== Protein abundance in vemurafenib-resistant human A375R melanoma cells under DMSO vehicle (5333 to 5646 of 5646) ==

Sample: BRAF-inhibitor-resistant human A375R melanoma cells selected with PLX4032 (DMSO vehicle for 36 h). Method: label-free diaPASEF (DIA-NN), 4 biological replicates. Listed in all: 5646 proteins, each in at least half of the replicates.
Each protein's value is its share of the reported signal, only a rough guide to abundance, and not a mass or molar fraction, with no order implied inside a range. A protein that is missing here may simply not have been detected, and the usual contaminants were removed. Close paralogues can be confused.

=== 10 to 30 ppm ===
• Ankyrin repeat and IBR domain-containing protein 1 (ANKIB1) [Q9P2G1]
• Caskin-2 (CASKIN2) [Q8WXE0]
• Metal transporter CNNM4 (CNNM4) [Q6P4Q7]
• HAUS augmin-like complex subunit 4 (HAUS4) [Q9H6D7]
• Haloacid dehalogenase-like hydrolase domain-containing protein 3 (HDHD3) [Q9BSH5]
• Intraflagellar transport protein 140 homolog (IFT140) [Q96RY7]
• Lysine-specific demethylase 5A (KDM5A) [P29375]
• Mitogen-activated protein kinase kinase kinase 4 (MAP3K4) [Q9Y6R4]
• Matrix metalloproteinase-16 (MMP16) [P51512]
• 55 kDa erythrocyte membrane protein (MPP1) [Q00013]
• GPI ethanolamine phosphate transferase 3, catalytic subunit (PIGO) [Q8TEQ8]
• Lysosomal phospholipase A and acyltransferase (PLA2G15) [Q8NCC3]
• Phospholipase D1 (PLD1) [Q13393]
• RanBP-type and C3HC4-type zinc finger-containing protein 1 (RBCK1) [Q9BYM8]
• RAB6A-GEF complex partner protein 2 (RGP1) [Q92546]
• Ribosomal protein S6 kinase alpha-5 (RPS6KA5) [O75582]
• von Willebrand factor A domain-containing protein 8 (VWA8) [A3KMH1]

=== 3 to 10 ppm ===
• Beta-alanine-activating enzyme (AASDH) [Q4L235]
• 4-aminobutyrate aminotransferase, mitochondrial (ABAT) [P80404]
• Broad substrate specificity ATP-binding cassette transporter ABCG2 (ABCG2) [Q9UNQ0]
• Acyl-CoA dehydrogenase family member 11 (ACAD11) [Q709F0]
• Actin-related protein 8 (ACTR8) [Q9H981]
• Allograft inflammatory factor 1-like (AIF1L) [Q9BQI0]
• Delta-1-pyrroline-5-carboxylate dehydrogenase, mitochondrial (ALDH4A1) [P30038]
• Alpha-ketoglutarate-dependent dioxygenase alkB homolog 4 (ALKBH4) [Q9NXW9]
• Angiomotin (AMOT) [Q4VCS5]
• Ankyrin repeat and MYND domain-containing protein 2 (ANKMY2) [Q8IV38]
• Ankyrin repeat domain-containing protein 16 (ANKRD16) [Q6P6B7]
• AP-5 complex subunit beta-1 (AP5B1) [Q2VPB7]
• AP-5 complex subunit sigma-1 (AP5S1) [Q9NUS5]
• AP-5 complex subunit zeta-1 (AP5Z1) [O43299]
• Adenomatous polyposis coli protein (APC) [P25054]
• Rho guanine nucleotide exchange factor 10 (ARHGEF10) [O15013]
• Armadillo repeat-containing protein 5 (ARMC5) [Q96C12]
• Aryl hydrocarbon receptor nuclear translocator (ARNT) [P27540]
• Histone-lysine N-methyltransferase ASH1L (ASH1L) [Q9NR48]
• Abnormal spindle-like microcephaly-associated protein (ASPM) [Q8IZT6]
• Autophagy-related protein 2 homolog A (ATG2A) [Q2TAZ0]
• Phospholipid-transporting ATPase IH (ATP11A) [P98196]
• Phospholipid-transporting ATPase IG (ATP11C) [Q8NB49]
• Polyamine-transporting ATPase 13A3 (ATP13A3) [Q9H7F0]
• Attractin (ATRN) [O75882]
• Ataxin-7 (ATXN7) [O15265]
• Ubiquitin carboxyl-terminal hydrolase BAP1 (BAP1) [Q92560]
• Protein PTHB1 (BBS9) [Q3SYG4]
• BCAS3 microtubule associated cell migration factor (BCAS3) [Q9H6U6]
• Protein bicaudal D homolog 1 (BICD1) [Q96G01]
• RecQ-like DNA helicase BLM (BLM) [P54132]
• Biogenesis of lysosome-related organelles complex 1 subunit 4 (BLOC1S4) [Q9NUP1]
• Breast cancer metastasis-suppressor 1 (BRMS1) [Q9HCU9]
• Bromodomain and WD repeat-containing protein 1 (BRWD1) [Q9NSI6]
• Ashwin (C2orf49) [Q9BVC5]
• Guanine nucleotide exchange factor C9orf72 (C9orf72) [Q96LT7]
• Voltage-dependent calcium channel subunit alpha-2/delta-1 (CACNA2D1) [P54289]
• Calcium-binding and coiled-coil domain-containing protein 1 (CALCOCO1) [Q9P1Z2]
• F-actin-uncapping protein LRRC16A (CARMIL1) [Q5VZK9]
• Chromobox protein homolog 2 (CBX2) [Q14781]
• Cyclin-Y (CCNY) [Q8ND76]
• CD320 antigen (CD320) [Q9NPF0]
• M-phase inducer phosphatase 3 (CDC25C) [P30307]
• Centromere protein C (CENPC) [Q03188]
• Centrosome-associated protein 350 (CEP350) [Q5VT06]
• Centrosomal protein of 76 kDa (CEP76) [Q8TAP6]
• Chromodomain-helicase-DNA-binding protein 3 (CHD3) [Q12873]
• Serine/threonine-protein kinase Chk2 (CHEK2) [O96017]
• Battenin (CLN3) [Q13286]
• Ceroid-lipofuscinosis neuronal protein 6 (CLN6) [Q9NWW5]
• COX assembly mitochondrial protein homolog (CMC1) [Q7Z7K0]
• Metal transporter CNNM3 (CNNM3) [Q8NE01]
• Collagen alpha-3(IX) chain (COL9A3) [Q14050]
• CUE domain-containing protein 1 (CUEDC1) [Q9NWM3]
• D-2-hydroxyglutarate dehydrogenase, mitochondrial (D2HGDH) [Q8N465]
• mRNA-decapping enzyme 1B (DCP1B) [Q8IZD4]
• Putative pre-mRNA-splicing factor ATP-dependent RNA helicase DHX32 (DHX32) [Q7L7V1]
• Dixin (DIXDC1) [Q155Q3]
• Disks large homolog 3 (DLG3) [Q92796]
• DmX-like protein 2 (DMXL2) [Q8TDJ6]
• Protein kintoun (DNAAF2) [Q9NVR5]
• Dedicator of cytokinesis protein 6 (DOCK6) [Q96HP0]
• UDP-N-acetylglucosamine--dolichyl-phosphate N-acetylglucosaminephosphotransferase (DPAGT1) [Q9H3H5]
• tRNA-dihydrouridine(16/17) synthase [NAD(P)(+)]-like (DUS1L) [Q6P1R4]
• Segment polarity protein dishevelled homolog DVL-3 (DVL3) [Q92997]
• Transcription factor E2F3 (E2F3) [O00716]
• E2F-associated phosphoprotein (EAPP) [Q56P03]
• Eukaryotic elongation factor 2 kinase (EEF2K) [O00418]
• Eukaryotic translation initiation factor 4E-binding protein 1 (EIF4EBP1) [Q13541]
• EMILIN-1 (EMILIN1) [Q9Y6C2]
• BRCA2-interacting transcriptional repressor EMSY (EMSY) [Q7Z589]
• Bis(5'-adenosyl)-triphosphatase ENPP4 (ENPP4) [Q9Y6X5]
• Receptor tyrosine-protein kinase erbB-3 (ERBB3) [P21860]
• Separin (ESPL1) [Q14674]
• ETS translocation variant 3 (ETV3) [P41162]
• Transcription factor ETV6 (ETV6) [P41212]
• Exocyst complex component 6 (EXOC6) [Q8TAG9]
• Exostosin-2 (EXT2) [Q93063]
• 40-kDa huntingtin-associated protein (F8A1) [P23610]
• Protein FAM118A (FAM118A) [Q9NWS6]
• Protein FAM83D (FAM83D) [Q9H4H8]
• Protein FAM8A1 (FAM8A1) [Q9UBU6]
• FAST kinase domain-containing protein 1, mitochondrial (FASTKD1) [Q53R41]
• Protocadherin Fat 1 (FAT1) [Q14517]
• F-BAR domain only protein 2 (FCHO2) [Q0JRZ9]
• Tyrosine-protein kinase Fer (FER) [P16591]
• Four and a half LIM domains protein 1 (FHL1) [Q13642]
• Fibronectin (FN1) [P02751]
• Protein farnesyltransferase subunit beta (FNTB) [P49356]
• FERM domain-containing protein 6 (FRMD6) [Q96NE9]
• Frizzled-6 (FZD6) [O60353]
• N-acetylgalactosamine-6-sulfatase (GALNS) [P34059]
• Growth arrest-specific protein 7 (GAS7) [O60861]
• Grancalcin (GCA) [P28676]
• Gametogenetin-binding protein 2 (GGNBP2) [Q9H3C7]
• GRB10-interacting GYF protein 1 (GIGYF1) [O75420]
• Glutaredoxin-2, mitochondrial (GLRX2) [Q9NS18]
• Glycolipid transfer protein (GLTP) [Q9NZD2]
• GEM-interacting protein (GMIP) [Q9P107]
• GTP-binding protein 2 (GTPBP2) [Q9BX10]
• Glucoside xylosyltransferase 1 (GXYLT1) [Q4G148]
• Histone H1.3 (H1-3) [P16402]
• HAUS augmin-like complex subunit 3 (HAUS3) [Q68CZ6]
• Probable E3 ubiquitin-protein ligase HERC1 (HERC1) [Q15751]
• Holliday junction recognition protein (HJURP) [Q8NCD3]
• Heat shock 70 kDa protein 12A (HSPA12A) [O43301]
• Hydroxypyruvate isomerase (putative) (HYI) [F6UJY9]
• Intercellular adhesion molecule 5 (ICAM5) [Q9UMF0]
• Little elongation complex subunit 2 (ICE2) [Q659A1]
• DNA-binding protein inhibitor ID-1 (ID1) [P41134]
• Insulin-like growth factor-binding protein 2 (IGFBP2) [P18065]
• Insulin-like growth factor-binding protein 3 (IGFBP3) [P17936]
• Chromatin-remodeling ATPase INO80 (INO80) [Q9ULG1]
• Ras GTPase-activating-like protein IQGAP2 (IQGAP2) [Q13576]
• Inositol 1,4,5-trisphosphate-gated calcium channel ITPR1 (ITPR1) [Q14643]
• Inositol 1,4,5-trisphosphate receptor-interacting protein-like 2 (ITPRIPL2) [Q3MIP1]
• Protein Jade-1 (JADE1) [Q6IE81]
• Tyrosine-protein kinase JAK1 (JAK1) [P23458]
• Junctional adhesion molecule C (JAM3) [Q9BX67]
• KN motif and ankyrin repeat domain-containing protein 1 (KANK1) [Q14678]
• Kelch repeat and BTB domain-containing protein 2 (KBTBD2) [Q8IY47]
• Voltage-gated potassium channel subunit beta-2 (KCNAB2) [Q13303]
• Lysine-specific histone demethylase 2 (KDM1B) [Q8NB78]
• Lysine-specific demethylase 5B (KDM5B) [Q9UGL1]
• KH homology domain-containing protein 4 (KHDC4) [Q7Z7F0]
• Protein KHNYN (KHNYN) [O15037]
• KxDL motif-containing protein 1 (KXD1) [Q9BQD3]
• La-related protein 1B (LARP1B) [Q659C4]
• Plastin-2 (LCP1) [P13796]
• Acyl-CoA:lysophosphatidylglycerol acyltransferase 1 (LPGAT1) [Q92604]
• Leucine-rich repeat and calponin homology domain-containing protein 2 (LRCH2) [Q5VUJ6]
• DISP complex protein LRCH3 (LRCH3) [Q96II8]
• Leucine-rich repeat and calponin homology domain-containing protein 4 (LRCH4) [O75427]
• Ligand-dependent nuclear receptor-interacting factor 1 (LRIF1) [Q5T3J3]
• Low-density lipoprotein receptor-related protein 6 (LRP6) [O75581]
• Leucine-rich repeat-containing protein 1 (LRRC1) [Q9BTT6]
• Volume-regulated anion channel subunit LRRC8D (LRRC8D) [Q7L1W4]
• Volume-regulated anion channel subunit LRRC8E (LRRC8E) [Q6NSJ5]
• Protein LTO1 homolog (LTO1) [Q8WV07]
• Transcription factor MafG (MAFG) [O15525]
• Microtubule-associated protein 1A (MAP1A) [P78559]
• MAU2 chromatid cohesion factor homolog (MAU2) [Q9Y6X3]
• Methyl-CpG-binding domain protein 4 (MBD4) [O95243]
• Mediator of RNA polymerase II transcription subunit 29 (MED29) [Q9NX70]
• RNA-binding protein MEX3A (MEX3A) [A1L020]
• Misshapen-like kinase 1 (MINK1) [Q8N4C8]
• Malonyl-CoA decarboxylase, mitochondrial (MLYCD) [O95822]
• MORF4 family-associated protein 1 (MRFAP1) [Q9Y605]
• Methionyl-tRNA formyltransferase, mitochondrial (MTFMT) [Q96DP5]
• Myotubularin-related protein 10 (MTMR10) [Q9NXD2]
• Myotubularin-related protein 12 (MTMR12) [Q9C0I1]
• 5-taurinomethyluridine-[tRNA] synthase subunit MTO1, mitochondrial (MTO1) [Q9Y2Z2]
• Interferon-induced GTP-binding protein Mx2 (MX2) [P20592]
• Unconventional myosin-Id (MYO1D) [O94832]
• N-alpha-acetyltransferase 11 (NAA11) [Q9BSU3]
• Nuclear receptor coactivator 6 (NCOA6) [Q14686]
• Neurofilament light polypeptide (NEFL) [P07196]
• Uncharacterized protein NKAPD1 (NKAPD1) [Q6ZUT1]
• NACHT, LRR and PYD domains-containing protein 2 (NLRP2) [Q9NX02]
• Carboxyl-terminal PDZ ligand of neuronal nitric oxide synthase protein (NOS1AP) [O75052]
• Protein NPAT (NPAT) [Q14207]
• Probable aminopeptidase NPEPL1 (NPEPL1) [Q8NDH3]
• Nephrocystin-3 (NPHP3) [Q7Z494]
• Nuclear receptor subfamily 4immunitygroup A member 1 (NR4A1) [P22736]
• Nuclear receptor-interacting protein 1 (NRIP1) [P48552]
• Nurim (NRM) [Q8IXM6]
• Histone-lysine N-methyltransferase NSD3 (NSD3) [Q9BZ95]
• Protein FAN (NSMAF) [Q92636]
• 2-oxoglutarate and iron-dependent oxygenase domain-containing protein 3 (OGFOD3) [Q6PK18]
• Metalloendopeptidase OMA1, mitochondrial (OMA1) [Q96E52]
• Oxysterol-binding protein-related protein 1 (OSBPL1A) [Q9BXW6]
• Oxysterol-binding protein-related protein 6 (OSBPL6) [Q9BZF3]
• Oxidation resistance protein 1 (OXR1) [Q8N573]
• PPP2R1A-PPP2R2A-interacting phosphatase regulator 1 (PABIR1) [Q96E09]
• Protein mono-ADP-ribosyltransferase PARP10 (PARP10) [Q53GL7]
• Procollagen C-endopeptidase enhancer 1 (PCOLCE) [Q15113]
• PHD finger protein 19 (PHF19) [Q5T6S3]
• Phosphatidylinositol 4,5-bisphosphate 3-kinase catalytic subunit beta isoform (PIK3CB) [P42338]
• Plakophilin-4 (PKP4) [Q99569]
• Phospholipase D2 (PLD2) [O14939]
• DNA polymerase subunit gamma-1 (POLG) [P54098]
• Protein O-linked-mannose beta-1,2-N-acetylglucosaminyltransferase 1 (POMGNT1) [Q8WZA1]
• Protein phosphatase 1 regulatory subunit 15B (PPP1R15B) [Q5SWA1]
• Protein phosphatase 1 regulatory subunit 21 (PPP1R21) [Q6ZMI0]
• Melanoma antigen preferentially expressed in tumors (PRAME) [P78395]
• PR domain zinc finger protein 10 (PRDM10) [Q9NQV6]
• PRELI domain containing protein 3B (PRELID3B) [Q9Y3B1]
• 5'-AMP-activated protein kinase subunit beta-2 (PRKAB2) [O43741]
• Prostamide/prostaglandin F synthase (PRXL2B) [Q8TBF2]
• Receptor-type tyrosine-protein phosphatase alpha (PTPRA) [P18433]
• Pseudouridylate synthase PUS7L (PUS7L) [Q9H0K6]
• Sulfhydryl oxidase 1 (QSOX1) [O00391]
• Ras-related protein Rab-28 (RAB28) [P51157]
• Ras-related protein Rap-2a (RAP2A) [P10114]
• Ras GTPase-activating protein 2 (RASA2) [Q15283]
• Roquin-1 (RC3H1) [Q5TC82]
• Regulatory factor X-associated protein (RFXAP) [O00287]
• RILP-like protein 1 (RILPL1) [Q5EBL4]
• RILP-like protein 2 (RILPL2) [Q969X0]
• Zinc finger protein Rlf (RLF) [Q13129]
• Lysine-specific demethylase 9 (RSBN1) [Q5VWQ0]
• SAM and SH3 domain-containing protein 1 (SASH1) [O94885]
• Spindle assembly abnormal protein 6 homolog (SASS6) [Q6UVJ0]
• DNA-binding protein SATB2 (SATB2) [Q9UPW6]
• Protein-associating with the carboxyl-terminal domain of ezrin (SCYL3) [Q8IZE3]
• Stromal cell-derived factor 2 (SDF2) [Q99470]
• Epimerase family protein SDR39U1 (SDR39U1) [Q9NRG7]
• Selenoprotein M (SELENOM) [Q8WWX9]
• Selenoprotein N (SELENON) [Q9NZV5]
• Protein adenylyltransferase SelO, mitochondrial (SELENOO) [Q9BVL4]
• Histone-lysine N-methyltransferase SETDB1 (SETDB1) [Q15047]
• Swi5-dependent recombination DNA repair protein 1 homolog (SFR1) [Q86XK3]
• SH2 domain-containing protein 4A (SH2D4A) [Q9H788]
• Serine/threonine-protein kinase SIK3 (SIK3) [Q9Y2K2]
• Solute carrier family 12 member 7 (SLC12A7) [Q9Y666]
• Solute carrier family 35 member B1 (SLC35B1) [P78383]
• Guanine nucleotide exchange protein SMCR8 (SMCR8) [Q8TEV9]
• Single-strand selective monofunctional uracil DNA glycosylase (SMUG1) [Q53HV7]
• Sorting nexin-15 (SNX15) [Q9NRS6]
• Sorting nexin-19 (SNX19) [Q92543]
• Transcription factor Sp2 (SP2) [Q02086]
• Cytospin-B (SPECC1) [Q5M775]
• Mitochondrial inner membrane m-AAA protease component paraplegin (SPG7) [Q9UQ90]
• Sushi repeat-containing protein SRPX (SRPX) [P78539]
• Syntaxin-17 (STX17) [P56962]
• Synaptotagmin-like protein 5 (SYTL5) [Q8TDW5]
• TATA box-binding protein-associated factor RNA polymerase I subunit A (TAF1A) [Q15573]
• Transcription initiation factor TFIID subunit 3 (TAF3) [Q5VWG9]
• Transcription initiation factor TFIID subunit 5 (TAF5) [Q15542]
• Serine/threonine-protein kinase TAO2 (TAOK2) [Q9UL54]
• Serine/threonine-protein kinase TAO3 (TAOK3) [Q9H2K8]
• TBC1 domain family member 2B (TBC1D2B) [Q9UPU7]
• Tudor domain-containing protein 7 (TDRD7) [Q8NHU6]
• Teneurin-3 (TENM3) [Q9P273]
• Telomeric repeat-binding factor 1 (TERF1) [P54274]
• Calcineurin B homologous protein 3 (TESC) [Q96BS2]
• TLE family member 5 (TLE5) [Q08117]
• Transmembrane protein 131 (TMEM131) [Q92545]
• Transmembrane protein 168 (TMEM168) [Q9H0V1]
• DGAT1/2-independent enzyme synthesizing storage lipids (TMEM68) [Q96MH6]
• Trinucleotide repeat-containing gene 6A protein (TNRC6A) [Q8NDV7]
• DNA topoisomerase 2-binding protein 1 (TOPBP1) [Q92547]
• TNF receptor-associated factor 1 (TRAF1) [Q13077]
• Tribbles homolog 3 (TRIB3) [Q96RU7]
• Tetratricopeptide repeat protein 13 (TTC13) [Q8NBP0]
• Tubulin epsilon chain (TUBE1) [Q9UJT0]
• Tumor suppressor candidate gene 1 protein (TUSC1) [Q2TAM9]
• Thioredoxin domain-containing protein 15 (TXNDC15) [Q96J42]
• Ubiquitin-protein ligase E3B (UBE3B) [Q7Z3V4]
• E3 ubiquitin-protein ligase UBR3 (UBR3) [Q6ZT12]
• Ubiquitin-conjugating enzyme E2 variant 3 (UEVLD) [Q8IX04]
• Valine--tRNA ligase, mitochondrial (VARS2) [Q5ST30]
• Vascular endothelial zinc finger 1 (VEZF1) [Q14119]
• Vacuolar protein sorting-associated protein 41 homolog (VPS41) [P49754]
• Actin-binding protein WASF1 (WASF1) [Q92558]
• WD repeat-containing protein 76 (WDR76) [Q9H967]
• WD repeat-containing protein 81 (WDR81) [Q562E7]
• Winged helix repair factor 1 (WHR1) [P49842]
• Protein YAE1 homolog (YAE1) [Q9NRH1]
• Ubiquitin thioesterase OTU1 (YOD1) [Q5VVQ6]
• Zinc finger and BTB domain-containing protein 21 (ZBTB21) [Q9ULJ3]
• Zinc finger C2HC domain-containing protein 1A (ZC2HC1A) [Q96GY0]
• Palmitoyltransferase ZDHHC17 (ZDHHC17) [Q8IUH5]
• mRNA decay activator protein ZFP36L1 (ZFP36L1) [Q07352]
• Zinc finger TRAF-type-containing protein 1 (ZFTRAF1) [P0DTL6]
• Zinc finger protein 131 (ZNF131) [P52739]
• Zinc finger protein 292 (ZNF292) [O60281]
• Zinc finger protein 511 (ZNF511) [Q8NB15]
• Zinc finger protein 574 (ZNF574) [Q6ZN55]
• Zinc finger protein 609 (ZNF609) [O15014]
• Zinc finger protein 654 (ZNF654) [Q8IZM8]
• Zinc finger protein 768 (ZNF768) [Q9H5H4]
• Zinc finger ZZ-type and EF-hand domain-containing protein 1 (ZZEF1) [O43149]

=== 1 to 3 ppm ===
• Centriolin (CNTRL) [Q7Z7A1]
• Coronin-2B (CORO2B) [Q9UQ03]
• Disabled homolog 2-interacting protein (DAB2IP) [Q5VWQ8]
• DIS3-like exonuclease 1 (DIS3L) [Q8TF46]
• GDP-fucose protein O-fucosyltransferase 4 (FUT11) [Q495W5]
• 3'-5' exoribonuclease HELZ2 (HELZ2) [Q9BYK8]
• Intraflagellar transport protein 122 homolog (IFT122) [Q9HBG6]
• Iron-responsive element-binding protein 2 (IREB2) [P48200]
• Inositol-trisphosphate 3-kinase C (ITPKC) [Q96DU7]
• Histone-lysine N-methyltransferase 2B (KMT2B) [Q9UMN6]
• Mitogen-activated protein kinase kinase kinase 1 (MAP3K1) [Q13233]
• Mitogen-activated protein kinase kinase kinase kinase 3 (MAP4K3) [Q8IVH8]
• Protein mono-ADP-ribosyltransferase PARP12 (PARP12) [Q9H0J9]
• Peroxisome assembly protein 26 (PEX26) [Q7Z412]
• Membrane-associated tyrosine- and threonine-specific cdc2-inhibitory kinase (PKMYT1) [Q99640]
• Phosphatidylinositol 3,4,5-trisphosphate 3-phosphatase and dual-specificity protein phosphatase PTEN (PTEN) [P60484]
• Sharpin (SHARPIN) [Q9H0F6]
• Serine/threonine-protein kinase SIK2 (SIK2) [Q9H0K1]
• Trafficking protein particle complex subunit 9 (TRAPPC9) [Q96Q05]
• Tetratricopeptide repeat protein 33 (TTC33) [Q6PID6]
• Gamma-tubulin complex component 5 (TUBGCP5) [Q96RT8]
• Up-regulator of cell proliferation (URGCP) [Q8TCY9]
• WD repeat-containing protein 35 (WDR35) [Q9P2L0]

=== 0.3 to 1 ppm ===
• Pyridine nucleotide-disulfide oxidoreductase domain-containing protein 2 (PYROXD2) [Q8N2H3]